Title: Streptomyces coelicolor DNA methylase (SCO5567)

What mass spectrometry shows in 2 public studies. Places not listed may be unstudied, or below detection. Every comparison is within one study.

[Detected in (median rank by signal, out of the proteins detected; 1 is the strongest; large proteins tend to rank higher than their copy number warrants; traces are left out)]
• cultured cells: no. 1000 of 2000 (1 study)

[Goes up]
• strain 2H1I vs wild type [Streptomyces coelicolor colonies grown on SFM agar]: 2× (n=3)
• strain 8H1B vs wild type [Streptomyces coelicolor colonies grown on SFM agar]: 2.3× (n=3)
• strain 9H1A vs wild type [Streptomyces coelicolor colonies grown on SFM agar]: 2.6× (n=3)
• strain 9H1B vs wild type [Streptomyces coelicolor colonies grown on SFM agar]: 2.3× (n=3)